Mouse liver anionic metabolites after 11 Gy irradiation versus no irradiation in saline-infused mice, negative-mode LC-MS

Saline-infused control mice were left unirradiated or exposed to a myeloablative 11 Gy dose of caesium-137 gamma rays in two fractions. Livers were collected four days later and organic acids, phosphorylated intermediates and fatty acids were profiled by LC-MS in negative ion mode.

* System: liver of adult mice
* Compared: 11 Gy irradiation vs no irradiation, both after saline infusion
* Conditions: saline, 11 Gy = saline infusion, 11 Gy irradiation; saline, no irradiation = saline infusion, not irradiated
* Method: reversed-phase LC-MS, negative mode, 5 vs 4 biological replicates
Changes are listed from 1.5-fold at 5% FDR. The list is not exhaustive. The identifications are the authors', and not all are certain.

Of 95 compounds tested, 6 were higher and 9 lower in “saline, 11 Gy” than in “saline, no irradiation”.

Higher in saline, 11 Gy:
* Inosine [1.9×, 5/5 agree]
* Glycerol 3-phosphate [1.9×, 5/5 agree]
* Sedoheptulose 1-phosphate or Sedoheptulose 7-phosphate [1.8×, 5/5 agree]
* 2-Oxoglutaramic acid [1.7×, 5/5 agree]
* UDP-glucose [1.5×, 5/5 agree]
* Glyceraldehyde 3-phosphate or Dihydroxyacetone phosphate [1.5×, 5/5 agree]

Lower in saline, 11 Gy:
* 4-Pyridoxic acid [3.9×, 5/5 agree]
* Quinolinic acid [3.7×, 5/5 agree]
* EPA [3×, 5/5 agree]
* Stearidonic acid [2.9×, 5/5 agree]
* Taurine [2.9×, 5/5 agree]
* 4-Acetamidobutanoic acid [2.7×, 5/5 agree]
* dTMP [2×, 5/5 agree]
* 4'-Phosphopantothenic acid [1.9×, 5/5 agree]
* 2-Hydroxyglutaric acid or Citramalic acid [1.5×, 5/5 agree]

Taurine, the NAD precursor quinolinic acid, the vitamin B6 breakdown product 4-pyridoxic acid and the omega-3 fatty acids EPA and stearidonic acid all fall. Glycolytic and pentose phosphate intermediates such as glycerol 3-phosphate and sedoheptulose phosphate rise. Irradiation can reduce food intake, so some of the drop in diet-linked metabolites may reflect reduced intake.